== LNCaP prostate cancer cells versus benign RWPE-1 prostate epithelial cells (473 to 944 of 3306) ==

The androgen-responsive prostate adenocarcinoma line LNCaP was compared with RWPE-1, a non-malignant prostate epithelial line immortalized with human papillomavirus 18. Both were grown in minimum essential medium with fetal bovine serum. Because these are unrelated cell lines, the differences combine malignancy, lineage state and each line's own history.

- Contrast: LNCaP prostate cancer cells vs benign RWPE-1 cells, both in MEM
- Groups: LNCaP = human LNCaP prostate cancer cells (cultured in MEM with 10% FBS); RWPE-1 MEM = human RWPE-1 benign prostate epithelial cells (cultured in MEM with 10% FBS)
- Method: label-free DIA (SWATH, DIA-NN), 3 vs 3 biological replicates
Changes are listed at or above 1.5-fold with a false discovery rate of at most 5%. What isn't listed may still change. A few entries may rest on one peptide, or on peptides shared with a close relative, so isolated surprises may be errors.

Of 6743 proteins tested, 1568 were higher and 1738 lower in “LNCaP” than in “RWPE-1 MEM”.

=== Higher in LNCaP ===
- DHRS7 [Q9Y394] [4.8×, 3/3 agree]
- ECI2 [O75521] [4.8×, 3/3 agree]
- THTPA [Q9BU02] [4.8×, 3/3 agree]
- PALS2 [Q9NZW5] [4.7×, 3/3 agree]
- SIGIRR [Q6IA17] [4.7×, 3/3 agree]
- THNSL1 [Q8IYQ7] [4.7×, 3/3 agree]
- ARFGEF3 [Q5TH69] [4.7×, 3/3 agree]
- TK2 [O00142] [4.7×, 3/3 agree]
- KAT2A [Q92830] [4.7×, 3/3 agree]
- ENTPD5 [O75356] [4.7×, 3/3 agree]
- CAT [P04040] [4.7×, 3/3 agree]
- CAMKK2 [Q96RR4] [4.7×, 3/3 agree]
- PIR [O00625] [4.7×, 3/3 agree]
- HMOX1 [P09601] [4.7×, 3/3 agree]
- ATPAF2 [Q8N5M1] [4.6×, 3/3 agree]
- CNDP2 [Q96KP4] [4.6×, 3/3 agree]
- GALNT1 [Q10472] [4.6×, 3/3 agree]
- PIGW [Q7Z7B1] [4.6×, 3/3 agree]
- SLC25A10 [Q9UBX3] [4.6×, 3/3 agree]
- NUP210 [Q8TEM1] [4.6×, 3/3 agree]
- KIAA0319L [Q8IZA0] [4.5×, 3/3 agree]
- TXNDC16 [Q9P2K2] [4.5×, 3/3 agree]
- ICA1 [Q05084] [4.5×, 3/3 agree]
- NDRG2 [Q9UN36] [4.5×, 3/3 agree]
- ACY1 [Q03154] [4.5×, 3/3 agree]
- RRP9 [O43818] [4.4×, 3/3 agree]
- DDAH1 [O94760] [4.4×, 3/3 agree]
- NUDT6 [P53370] [4.4×, 3/3 agree]
- IMPACT [Q9P2X3] [4.4×, 3/3 agree]
- SLC25A1 [P53007] [4.4×, 3/3 agree]
- FUCA2 [Q9BTY2] [4.4×, 3/3 agree]
- RANBP17 [Q9H2T7] [4.3×, 3/3 agree]
- PCBD1 [P61457] [4.3×, 3/3 agree]
- KRT18 [P05783] [4.3×, 3/3 agree]
- TPP1 [O14773] [4.3×, 3/3 agree]
- CTNNB1 [P35222] [4.3×, 3/3 agree]
- SUMF2 [Q8NBJ7] [4.3×, 3/3 agree]
- PDIA5 [Q14554] [4.3×, 3/3 agree]
- SLC25A20 [O43772] [4.3×, 3/3 agree]
- ARL2 [P36404] [4.3×, 3/3 agree]
- SUOX [P51687] [4.3×, 3/3 agree]
- AVL9 [Q8NBF6] [4.3×, 3/3 agree]
- INPP4B [O15327] [4.3×, 3/3 agree]
- PDK3 [Q15120] [4.2×, 3/3 agree]
- COX18 [Q8N8Q8] [4.2×, 3/3 agree]
- GSTZ1 [O43708] [4.2×, 3/3 agree]
- FAM120C [Q9NX05] [4.2×, 3/3 agree]
- ABCC1 [P33527] [4.2×, 3/3 agree]
- ANKH [Q9HCJ1] [4.2×, 3/3 agree]
- FOXRED1 [Q96CU9] [4.2×, 3/3 agree]
- AK3 [Q9UIJ7] [4.2×, 3/3 agree]
- CRELD1 [Q96HD1] [4.1×, 3/3 agree]
- PLPP6 [Q8IY26] [4.1×, 3/3 agree]
- SLC25A30 [Q5SVS4] [4.1×, 3/3 agree]
- OMA1 [Q96E52] [4.1×, 3/3 agree]
- RPP25L [Q8N5L8] [4.1×, 3/3 agree]
- UQCC5 [Q8WVI0] [4.1×, 3/3 agree]
- NTPCR [Q9BSD7] [4.1×, 3/3 agree]
- PECR [Q9BY49] [4.1×, 3/3 agree]
- SMAP2 [Q8WU79] [4.1×, 3/3 agree]
- SDF4 [Q9BRK5] [4.1×, 3/3 agree]
- NHERF2 [Q15599] [4.1×, 3/3 agree]
- CRAT [P43155] [4.1×, 3/3 agree]
- TTC12 [Q9H892] [4×, 3/3 agree]
- ACADS [P16219] [4×, 3/3 agree]
- SLC19A2 [O60779] [4×, 3/3 agree]
- RPL18A [Q02543] [4×, 3/3 agree]
- ENPP5 [Q9UJA9] [4×, 3/3 agree]
- PYCR3 [Q53H96] [4×, 3/3 agree]
- PTGR2 [Q8N8N7] [4×, 3/3 agree]
- SCO2 [O43819] [4×, 3/3 agree]
- PRKCD [Q05655] [4×, 3/3 agree]
- NUDT19 [A8MXV4] [4×, 3/3 agree]
- MIF [P14174] [4×, 3/3 agree]
- STUB1 [Q9UNE7] [4×, 3/3 agree]
- ADSL [P30566] [3.9×, 3/3 agree]
- CYP51A1 [Q16850] [3.9×, 3/3 agree]
- CPT2 [P23786] [3.9×, 3/3 agree]
- HDHD5 [Q9BXW7] [3.9×, 3/3 agree]
- CRYZ [Q08257] [3.9×, 3/3 agree]
- AGK [Q53H12] [3.9×, 3/3 agree]
- SLC12A7 [Q9Y666] [3.9×, 3/3 agree]
- TMEM179B [Q7Z7N9] [3.9×, 3/3 agree]
- TKFC [Q3LXA3] [3.9×, 3/3 agree]
- RTL8A [Q9BWD3] [3.9×, 3/3 agree]
- CARS2 [Q9HA77] [3.9×, 3/3 agree]
- ZBTB10 [Q96DT7] [3.9×, 3/3 agree]
- MYO6 [Q9UM54] [3.9×, 3/3 agree]
- GMPPB [Q9Y5P6] [3.9×, 3/3 agree]
- PLBD2 [Q8NHP8] [3.8×, 3/3 agree]
- HAX1 [O00165] [3.8×, 3/3 agree]
- FKBP11 [Q9NYL4] [3.8×, 3/3 agree]
- ERLIN2 [O94905] [3.8×, 3/3 agree]
- GDAP1 [Q8TB36] [3.8×, 3/3 agree]
- LCP1 [P13796] [3.8×, 3/3 agree]
- HEXA [P06865] [3.8×, 3/3 agree]
- SLC4A2 [P04920] [3.8×, 3/3 agree]
- ARSB [P15848] [3.8×, 3/3 agree]
- GGCT [O75223] [3.8×, 3/3 agree]
- CTPS2 [Q9NRF8] [3.8×, 3/3 agree]
- GUSB [P08236] [3.8×, 3/3 agree]
- ACAD8 [Q9UKU7] [3.8×, 3/3 agree]
- COL6A1 [P12109] [3.8×, 3/3 agree]
- CHCHD10 [Q8WYQ3] [3.8×, 3/3 agree]
- DGKE [P52429] [3.7×, 3/3 agree]
- ZC3HAV1L [Q96H79] [3.7×, 3/3 agree]
- CTSH [P09668] [3.7×, 3/3 agree]
- TRNT1 [Q96Q11] [3.7×, 3/3 agree]
- ECH1 [Q13011] [3.7×, 3/3 agree]
- GTF2E1 [P29083] [3.7×, 3/3 agree]
- DTD2 [Q96FN9] [3.7×, 3/3 agree]
- SYNGR2 [O43760] [3.7×, 3/3 agree]
- C2CD2L [O14523] [3.7×, 3/3 agree]
- C2orf76 [Q3KRA6] [3.7×, 3/3 agree]
- ECI1 [P42126] [3.7×, 3/3 agree]
- SUMF1 [Q8NBK3] [3.7×, 3/3 agree]
- OTULINL [Q9NUU6] [3.7×, 3/3 agree]
- ACP6 [Q9NPH0] [3.6×, 3/3 agree]
- PDF [Q9HBH1] [3.6×, 3/3 agree]
- XYLB [O75191] [3.6×, 3/3 agree]
- TRUB1 [Q8WWH5] [3.6×, 3/3 agree]
- CAMK2B [Q13554] [3.6×, 3/3 agree]
- DEGS1 [O15121] [3.6×, 3/3 agree]
- BHLHA15 [Q7RTS1] [3.6×, 3/3 agree]
- NMRAL1 [Q9HBL8] [3.6×, 3/3 agree]
- AK4 [P27144] [3.6×, 3/3 agree]
- PDE12 [Q6L8Q7] [3.6×, 3/3 agree]
- MRPS12 [O15235] [3.6×, 3/3 agree]
- LAP3 [P28838] [3.6×, 3/3 agree]
- IDH1 [O75874] [3.6×, 3/3 agree]
- PITPNA [Q00169] [3.6×, 3/3 agree]
- ENDOD1 [O94919] [3.6×, 3/3 agree]
- MAN2B1 [O00754] [3.6×, 3/3 agree]
- MAP1B [P46821] [3.6×, 3/3 agree]
- GNS [P15586] [3.6×, 3/3 agree]
- PHKA1 [P46020] [3.5×, 3/3 agree]
- HMBS [P08397] [3.5×, 3/3 agree]
- PMS2 [P54278] [3.5×, 3/3 agree]
- SLC25A21 [Q9BQT8] [3.5×, 3/3 agree]
- GALNT4 [Q8N4A0] [3.5×, 3/3 agree]
- EXOG [Q9Y2C4] [3.5×, 3/3 agree]
- ELOVL7 [A1L3X0] [3.5×, 3/3 agree]
- EPM2AIP1 [Q7L775] [3.5×, 3/3 agree]
- NARS2 [Q96I59] [3.5×, 3/3 agree]
- FADS2 [O95864] [3.4×, 3/3 agree]
- LENG9 [Q96B70] [3.4×, 3/3 agree]
- UBE3C [Q15386] [3.4×, 3/3 agree]
- HERC3 [Q15034] [3.4×, 3/3 agree]
- METTL26 [Q96S19] [3.4×, 3/3 agree]

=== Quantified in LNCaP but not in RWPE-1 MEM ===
- SLC2A4 [P14672] [3/3 replicates]
- KRTCAP3 [Q53RY4] [3/3 replicates]
- ZNF397 [Q8NF99] [3/3 replicates]
- BTN3A3 [O00478] [3/3 replicates]
- PARD6A [Q9NPB6] [3/3 replicates]
- DEPTOR [Q8TB45] [3/3 replicates]
- F8A1 [P23610] [3/3 replicates]
- TANGO6 [Q9C0B7] [3/3 replicates]
- PRR15L [Q9BU68] [3/3 replicates]
- ZNF618 [Q5T7W0] [3/3 replicates]
- RFX3 [P48380] [3/3 replicates]
- DSEL [Q8IZU8] [3/3 replicates]
- SNX16 [P57768] [3/3 replicates]
- CREB3L4 [Q8TEY5] [3/3 replicates]
- CD99 [P14209] [3/3 replicates]
- LPAR2 [Q9HBW0] [3/3 replicates]
- TSPAN6 [O43657] [3/3 replicates]
- FAM118A [Q9NWS6] [3/3 replicates]
- PPM1E [Q8WY54] [3/3 replicates]
- IFT140 [Q96RY7] [3/3 replicates]
- PYROXD2 [Q8N2H3] [3/3 replicates]
- MAP4K2 [Q12851] [3/3 replicates]
- SBF2 [Q86WG5] [3/3 replicates]
- SLC25A38 [Q96DW6] [3/3 replicates]

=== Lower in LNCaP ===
- THBS1 [P07996] [5×, 2/2 agree]
- RNF149 [Q8NC42] [5×, 3/3 agree]
- ANXA11 [P50995] [4.9×, 3/3 agree]
- LGALS3BP [Q08380] [4.9×, 3/3 agree]
- ZNF385A [Q96PM9] [4.9×, 2/2 agree]
- TBC1D2 [Q9BYX2] [4.9×, 2/2 agree]
- TPX2 [Q9ULW0] [4.9×, 3/3 agree]
- LITAF [Q99732] [4.8×, 3/3 agree]
- C6orf132 [Q5T0Z8] [4.8×, 3/3 agree]
- STARD5 [Q9NSY2] [4.8×, 3/3 agree]
- H2AC11/H2AC7/H2AC20/… [P0C0S8] [4.8×, 3/3 agree]
- TUFT1 [Q9NNX1] [4.8×, 3/3 agree]
- STEAP4 [Q687X5] [4.8×, 2/2 agree]
- ARHGEF1 [Q92888] [4.7×, 3/3 agree]
- AFDN [P55196] [4.7×, 3/3 agree]
- ZNRF2 [Q8NHG8] [4.6×, 2/2 agree]
- SPTAN1 [Q13813] [4.6×, 3/3 agree]
- HLA-C [P10321] [4.6×, 3/3 agree]
- TCP11L1 [Q9NUJ3] [4.6×, 3/3 agree]
- NXN [Q6DKJ4] [4.6×, 3/3 agree]
- PLS3 [P13797] [4.6×, 3/3 agree]
- PLEKHF2 [Q9H8W4] [4.6×, 3/3 agree]
- SQOR [Q9Y6N5] [4.6×, 3/3 agree]
- EPS8L2 [Q9H6S3] [4.5×, 3/3 agree]
- ITPRIP [Q8IWB1] [4.5×, 2/2 agree]
- F11R [Q9Y624] [4.5×, 3/3 agree]
- SERPINB8 [P50452] [4.5×, 3/3 agree]
- CD59 [P13987] [4.5×, 3/3 agree]
- CENPC [Q03188] [4.4×, 3/3 agree]
- HELLS [Q9NRZ9] [4.4×, 3/3 agree]
- PEDS1 [A5PLL7] [4.4×, 3/3 agree]
- ACSL4 [O60488] [4.4×, 3/3 agree]
- UBE2G2 [P60604] [4.3×, 3/3 agree]
- MISP [Q8IVT2] [4.3×, 2/2 agree]
- NCEH1 [Q6PIU2] [4.3×, 3/3 agree]
- ELF1 [P32519] [4.3×, 3/3 agree]
- PLEKHA6 [Q9Y2H5] [4.3×, 3/3 agree]
- LAD1 [O00515] [4.2×, 3/3 agree]
- GAPVD1 [Q14C86] [4.2×, 3/3 agree]
- LRRC8A [Q8IWT6] [4.2×, 3/3 agree]
- NAB2 [Q15742] [4.2×, 2/2 agree]
- HACD2 [Q6Y1H2] [4.2×, 3/3 agree]
- ABLIM1 [O14639] [4.2×, 3/3 agree]
- MYO1E [Q12965] [4.2×, 3/3 agree]
- NDE1 [Q9NXR1] [4.2×, 2/2 agree]
- ITPKC [Q96DU7] [4.1×, 3/3 agree]
- CASP4 [P49662] [4.1×, 3/3 agree]
- IFNGR1 [P15260] [4.1×, 3/3 agree]
- DDX27 [Q96GQ7] [4.1×, 3/3 agree]
- UHRF1 [Q96T88] [4.1×, 3/3 agree]
- PARP4 [Q9UKK3] [4.1×, 3/3 agree]
- AGRN [O00468] [4.1×, 3/3 agree]
- MMP14 [P50281] [4.1×, 3/3 agree]
- AKAP13 [Q12802] [4×, 2/2 agree]
- MGLL [Q99685] [4×, 3/3 agree]
- LLGL2 [Q6P1M3] [4×, 3/3 agree]
- NECTIN4 [Q96NY8] [4×, 3/3 agree]
- ACTN4 [O43707] [4×, 3/3 agree]
- PERP [Q96FX8] [4×, 3/3 agree]
- PSMB8 [P28062] [4×, 3/3 agree]
- H2BC12/H2BC12L/H2BC5/… [O60814] [4×, 3/3 agree]
- TRPC4AP [Q8TEL6] [3.9×, 2/2 agree]
- PRXL2C [Q7RTV5] [3.9×, 2/2 agree]
- MBD2 [Q9UBB5] [3.9×, 3/3 agree]
- PI4K2A [Q9BTU6] [3.9×, 3/3 agree]
- CCDC9 [Q9Y3X0] [3.8×, 2/2 agree]
- ERAP1 [Q9NZ08] [3.8×, 3/3 agree]
- SNX33 [Q8WV41] [3.8×, 3/3 agree]
- CLDN3 [O15551] [3.8×, 3/3 agree]
- UNC93B1 [Q9H1C4] [3.8×, 2/2 agree]
- PSMB10 [P40306] [3.8×, 3/3 agree]
- APOBEC3B [Q9UH17] [3.8×, 2/2 agree]
- SELENOH [Q8IZQ5] [3.8×, 3/3 agree]
- C19orf53 [Q9UNZ5] [3.7×, 3/3 agree]
- TAX1BP3 [O14907] [3.7×, 3/3 agree]
- CDV3 [Q9UKY7] [3.7×, 3/3 agree]
- SPTBN1 [Q01082] [3.7×, 3/3 agree]
- KYAT3 [Q6YP21] [3.7×, 3/3 agree]
- PPL [O60437] [3.7×, 3/3 agree]
- GNAI1 [P63096] [3.7×, 3/3 agree]
- NRM [Q8IXM6] [3.7×, 3/3 agree]
- IFIH1 [Q9BYX4] [3.7×, 3/3 agree]
- TPM4 [P67936] [3.7×, 3/3 agree]
- COQ3 [Q9NZJ6] [3.7×, 3/3 agree]
- NECTIN1 [Q15223] [3.7×, 3/3 agree]
- H2BC26 [Q8N257] [3.6×, 3/3 agree]
- PKP1 [Q13835] [3.6×, 2/2 agree]
- SPAG1 [Q07617] [3.6×, 3/3 agree]
- MKI67 [P46013] [3.6×, 3/3 agree]
- SH3BGRL3 [Q9H299] [3.6×, 3/3 agree]
- SAFB2 [Q14151] [3.6×, 3/3 agree]
- PARD3 [Q8TEW0] [3.6×, 2/2 agree]
- TOR1AIP2 [Q8NFQ8] [3.6×, 3/3 agree]
- UQCC1 [Q9NVA1] [3.6×, 3/3 agree]
- UBTD1 [Q9HAC8] [3.6×, 3/3 agree]
- EPPK1 [P58107] [3.6×, 3/3 agree]
- PSMD5 [Q16401] [3.6×, 3/3 agree]
- TRIR [Q9BQ61] [3.6×, 3/3 agree]
- TFAP2A [P05549] [3.6×, 2/2 agree]
- EPB41L1 [Q9H4G0] [3.6×, 3/3 agree]
- BACC1 [Q8IXM2] [3.6×, 3/3 agree]
- MCU [Q8NE86] [3.6×, 3/3 agree]
- DYNLL1 [P63167] [3.6×, 2/2 agree]
- TEAD1 [P28347] [3.6×, 3/3 agree]
- TGOLN2 [O43493] [3.6×, 3/3 agree]
- DHRS3 [O75911] [3.5×, 3/3 agree]
- SQSTM1 [Q13501] [3.5×, 3/3 agree]
- CHRAC1 [Q9NRG0] [3.5×, 3/3 agree]
- RAP2B [P61225] [3.5×, 3/3 agree]
- REL [Q04864] [3.5×, 3/3 agree]
- ZNF207 [O43670] [3.5×, 3/3 agree]
- OCLN [Q16625] [3.5×, 3/3 agree]
- NDRG1 [Q92597] [3.5×, 3/3 agree]
- MACROH2A1 [O75367] [3.5×, 3/3 agree]
- PTTG1IP [P53801] [3.5×, 2/2 agree]
- ZYX [Q15942] [3.5×, 3/3 agree]
- BAZ1B [Q9UIG0] [3.5×, 3/3 agree]
- PDAP1 [Q13442] [3.5×, 3/3 agree]
- PDE4D [Q08499] [3.5×, 3/3 agree]
- VASP [P50552] [3.5×, 3/3 agree]
- HSPA1A/HSPA1B [P0DMV8] [3.5×, 3/3 agree]
- SOD2 [P04179] [3.5×, 3/3 agree]
- TACC2 [O95359] [3.5×, 3/3 agree]
- CALCOCO1 [Q9P1Z2] [3.5×, 2/2 agree]
- SDF2 [Q99470] [3.5×, 3/3 agree]
- SEPTIN14P20/SEPTIN14 [C0HM01] [3.4×, 3/3 agree]
- TMEM63A [O94886] [3.4×, 3/3 agree]
- CYTH2 [Q99418] [3.4×, 3/3 agree]
- CAPNS1 [P04632] [3.4×, 3/3 agree]
- RNF181 [Q9P0P0] [3.4×, 3/3 agree]
- SNX8 [Q9Y5X2] [3.4×, 3/3 agree]
- GNG12 [Q9UBI6] [3.4×, 3/3 agree]
- PHLDB2 [Q86SQ0] [3.4×, 2/2 agree]
- ACKR3 [P25106] [3.4×, 2/2 agree]
- SLC12A6 [Q9UHW9] [3.4×, 3/3 agree]
- ARL6IP6 [Q8N6S5] [3.4×, 2/2 agree]
- C1orf174 [Q8IYL3] [3.4×, 3/3 agree]
- TRIM21 [P19474] [3.3×, 3/3 agree]
- SUN1 [O94901] [3.3×, 3/3 agree]
- EEF2K [O00418] [3.3×, 3/3 agree]
- STK11IP [Q8N1F8] [3.3×, 3/3 agree]
- MCCC1 [Q96RQ3] [3.3×, 3/3 agree]
- DERA [Q9Y315] [3.3×, 3/3 agree]
- IFITM3 [Q01628] [3.3×, 3/3 agree]
- SPNS1 [Q9H2V7] [3.3×, 3/3 agree]
- BCL2L1 [Q07817] [3.3×, 3/3 agree]
- KIF13A [Q9H1H9] [3.3×, 3/3 agree]
- BCAR1 [P56945] [3.3×, 3/3 agree]
- PLXNA2 [O75051] [3.3×, 2/2 agree]

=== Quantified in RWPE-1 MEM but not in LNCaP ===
- ADIRF [Q15847] [3/3 replicates]
- ENTPD2 [Q9Y5L3] [3/3 replicates]
- ABCA12 [Q86UK0] [3/3 replicates]
- CLIP2 [Q9UDT6] [3/3 replicates]
- LTN1 [O94822] [3/3 replicates]
- RBMS1 [P29558] [3/3 replicates]
- CLCA4 [Q14CN2] [3/3 replicates]
- MAP7D2 [Q96T17] [3/3 replicates]
- KLF5 [Q13887] [3/3 replicates]
- TLR3 [O15455] [3/3 replicates]
- SVIL [O95425] [3/3 replicates]
- SOX15 [O60248] [3/3 replicates]
- MCC [P23508] [3/3 replicates]
- SH2D3A [Q9BRG2] [3/3 replicates]
- CAV2 [P51636] [3/3 replicates]
- TNFAIP2 [Q03169] [3/3 replicates]
- FUT3/FUT5 [P21217] [3/3 replicates]
- NEMP1 [O14524] [3/3 replicates]
- FRMD6 [Q96NE9] [3/3 replicates]
- S100A8 [P05109] [3/3 replicates]
- TNS3 [Q68CZ2] [3/3 replicates]
- RAC2 [P15153] [3/3 replicates]
- SH3PXD2A [Q5TCZ1] [3/3 replicates]
- EPS8L1 [Q8TE68] [3/3 replicates]
- SDCBP2 [Q9H190] [3/3 replicates]
- DNMBP [Q6XZF7] [3/3 replicates]
- PEG10 [Q86TG7] [3/3 replicates]
- SMAD3 [P84022] [3/3 replicates]
- SLFN13 [Q68D06] [3/3 replicates]
- PPP1R18 [Q6NYC8] [3/3 replicates]
- TMEM184C [Q9NVA4] [3/3 replicates]
- EFEMP1 [Q12805] [3/3 replicates]
- MSRB3 [Q8IXL7] [3/3 replicates]
- SULF2 [Q8IWU5] [3/3 replicates]
- JAK1 [P23458] [3/3 replicates]
- ITGB6 [P18564] [3/3 replicates]
- SLC2A5 [P22732] [3/3 replicates]
- PORCN [Q9H237] [3/3 replicates]
- GDPD3 [Q7L5L3] [3/3 replicates]
- DAPK2 [Q9UIK4] [3/3 replicates]
- MTSS2 [Q765P7] [3/3 replicates]
- TUSC1 [Q2TAM9] [3/3 replicates]
- RND3 [P61587] [3/3 replicates]
- SLC38A5 [Q8WUX1] [3/3 replicates]
- SLC1A3 [P43003] [3/3 replicates]
- RARG [P13631] [3/3 replicates]
- MRTFA [Q969V6] [3/3 replicates]
- CGAS [Q8N884] [3/3 replicates]
- SMARCA1 [P28370] [3/3 replicates]
- ZNF706 [Q9Y5V0] [3/3 replicates]
- IL6ST [P40189] [3/3 replicates]
- DUSP11 [O75319] [3/3 replicates]
- SCNN1A [P37088] [3/3 replicates]
- MST1R [Q04912] [3/3 replicates]
- FUNDC1 [Q8IVP5] [3/3 replicates]
- RIN1 [Q13671] [3/3 replicates]
- LY6D [Q14210] [3/3 replicates]
- SYNPO [Q8N3V7] [3/3 replicates]
- TGFB1 [P01137] [3/3 replicates]
- ALDH3B1 [P43353] [3/3 replicates]
- FAM83G [A6ND36] [3/3 replicates]
- MAGED4 [Q96JG8] [3/3 replicates]
- RBMS2 [Q15434] [3/3 replicates]
- DUOX1 [Q9NRD9] [3/3 replicates]
- MX1 [P20591] [3/3 replicates]
- DLX3 [O60479] [3/3 replicates]
- MID1 [O15344] [3/3 replicates]
- CLDN7 [O95471] [3/3 replicates]
- DENND2D [Q9H6A0] [3/3 replicates]
- ICAM1 [P05362] [3/3 replicates]
- ITGB8 [P26012] [3/3 replicates]
- ANKRD2 [Q9GZV1] [3/3 replicates]
- FOXO6 [A8MYZ6] [3/3 replicates]
- POGLUT3 [Q7Z4H8] [3/3 replicates]
- TRIM38 [O00635] [3/3 replicates]
- BACE2 [Q9Y5Z0] [3/3 replicates]
- ERF [P50548] [3/3 replicates]
- ALDH3A1 [P30838] [3/3 replicates]
- IGFBP7 [Q16270] [3/3 replicates]
- PLCD1 [P51178] [3/3 replicates]
- PCDH1 [Q08174] [3/3 replicates]
- ZNF503 [Q96F45] [3/3 replicates]
- RNASE7 [Q9H1E1] [3/3 replicates]
- PITPNC1 [Q9UKF7] [3/3 replicates]
- SLC2A6 [Q9UGQ3] [3/3 replicates]
- ASAP3 [Q8TDY4] [3/3 replicates]
- ZNF281 [Q9Y2X9] [3/3 replicates]
- VPS37B [Q9H9H4] [3/3 replicates]
- MCUB [Q9NWR8] [3/3 replicates]
- KANK1 [Q14678] [3/3 replicates]
- MAB21L4 [Q08AI8] [3/3 replicates]
- SH3YL1 [Q96HL8] [3/3 replicates]
- TADA1 [Q96BN2] [3/3 replicates]
- BAZ2A [Q9UIF9] [3/3 replicates]
- IFI44 [Q8TCB0] [3/3 replicates]
- SLC16A2 [P36021] [3/3 replicates]
- UGCG [Q16739] [3/3 replicates]
- SPHK1 [Q9NYA1] [3/3 replicates]
- TSPYL5 [Q86VY4] [3/3 replicates]
- ARHGEF28 [Q8N1W1] [3/3 replicates]
- CDH13 [P55290] [3/3 replicates]
- PHF14 [O94880] [3/3 replicates]
- GPC1 [P35052] [3/3 replicates]
- TMLHE [Q9NVH6] [3/3 replicates]
- PI3 [P19957] [3/3 replicates]
- SCRN2 [Q96FV2] [3/3 replicates]
- DUSP14 [O95147] [3/3 replicates]
- STS [P08842] [3/3 replicates]
- AKR1C2 [P52895] [3/3 replicates]
- STING1 [Q86WV6] [3/3 replicates]
- SULT1A3/SULT1A4 [P0DMM9] [3/3 replicates]
- SLC35D1 [Q9NTN3] [3/3 replicates]
- EPHA4 [P54764] [3/3 replicates]
- WASF1 [Q92558] [3/3 replicates]
- FAM83A [Q86UY5] [3/3 replicates]
- FHL1 [Q13642] [3/3 replicates]
- CTIF [O43310] [3/3 replicates]
- EHBP1L1 [Q8N3D4] [3/3 replicates]
- EFNB1 [P98172] [3/3 replicates]
- INO80E [Q8NBZ0] [3/3 replicates]
- KLK10 [O43240] [3/3 replicates]
- CDC42EP1 [Q00587] [3/3 replicates]
- MATN2 [O00339] [3/3 replicates]
- DSG3 [P32926] [3/3 replicates]
- SP110 [Q9HB58] [3/3 replicates]
- SLC20A2 [Q08357] [3/3 replicates]
- IRF9 [Q00978] [3/3 replicates]
- OASL [Q15646] [3/3 replicates]
- SAV1 [Q9H4B6] [3/3 replicates]
- PLAU [P00749] [3/3 replicates]
- SLCO4A1 [Q96BD0] [3/3 replicates]
- CRIM1 [Q9NZV1] [3/3 replicates]
- AHR [P35869] [3/3 replicates]
- SYNJ2 [O15056] [3/3 replicates]
- ZMYND11 [Q15326] [3/3 replicates]
- UBE2J2 [Q8N2K1] [3/3 replicates]
- FGF2 [P09038] [3/3 replicates]
- CDR2L [Q86X02] [3/3 replicates]
- CLIP4 [Q8N3C7] [3/3 replicates]
- PGAP4 [Q9BRR3] [3/3 replicates]
- UBTD2 [Q8WUN7] [3/3 replicates]
- RALGPS2 [Q86X27] [3/3 replicates]
- DMD [P11532] [3/3 replicates]
- CENPH [Q9H3R5] [3/3 replicates]
- ZNF384 [Q8TF68] [3/3 replicates]
- FMNL2 [Q96PY5] [3/3 replicates]
- MCOLN1 [Q9GZU1] [3/3 replicates]
- MEIS3P1/MEIS1/MEIS2/… [A6NDR6] [3/3 replicates]
- ETV3 [P41162] [3/3 replicates]
- NCR3LG1 [Q68D85] [3/3 replicates]